== PP_0596 (Omega-amino acid--pyruvate aminotransferase) in Pseudomonas putida [Q88Q98] ==

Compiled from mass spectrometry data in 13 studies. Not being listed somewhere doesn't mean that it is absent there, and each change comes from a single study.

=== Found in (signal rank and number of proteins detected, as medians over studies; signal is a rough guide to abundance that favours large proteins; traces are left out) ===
cultured cells [rank 680 of 2000 (13 studies, middle half 540 to 760)]

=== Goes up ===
acetate vs glucose as carbon source, in Pseudomonas putida KT2440 wild-type strain cultures: 2.7x (n=3)
2 g/L isoprenol vs glucose, in Pseudomonas putida KT2440 wild-type cells carrying plasmid pTE518: 1.6x (n=2)
30 mM NaF vs no NaF in PP_3125 deletion, in Pseudomonas putida KT2440 cells in early exponential growth: 1.7x (n=3)
0.2 mM NaF vs no NaF in crcB deletion, in Pseudomonas putida KT2440 cells in early exponential growth: 1.7x (n=3)
acetate vs glucose as sole carbon source, in rhamnolipid-producing Pseudomonas putida JAG1 (KT2440 derivative) cells grown in M9 mineral medium: 1.8x (n=5)
acetate-evolved clone vs parental strain, both grown in 100 mM acetate, in genome-reduced Pseudomonas putida KT2440 SEM1.4 cells grown on acetate minimal medium: 2.3x (n=4)

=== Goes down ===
gacA deletion vs parent strain, in engineered Pseudomonas putida KT2440 strain 2162 cells: 3.9x (n=4)
p-coumarate added to D-alanine and L-malate vs D-alanine and L-malate alone, in engineered Pseudomonas putida KT2440 strain grown in M9 minimal medium: 1.9x (n=3)
48 h vs 8 h in deepwell plates, in Pseudomonas putida KT2440 engineered strain 2595: 1.6x (n=3)
CRISPRi PP_0368+PP_0528+PP_0812 vs control strain, in Pseudomonas putida KT2440 CRISPRi strains engineered for isoprenol production: 3.2x (n=3)
CRISPRi PP_0368+PP_0751+PP_0812+PP_0815 vs control strain, in Pseudomonas putida KT2440 CRISPRi strains engineered for isoprenol production: 1.8x (n=3)
CRISPRi PP_0368+PP_0751+PP_0812 vs control strain, in Pseudomonas putida KT2440 CRISPRi strains engineered for isoprenol production: 2.8x (n=3)
CRISPRi PP_0368+PP_0751+PP_0813 vs control strain, in Pseudomonas putida KT2440 CRISPRi strains engineered for isoprenol production: 1.9x (n=3); this study has 14 more such comparisons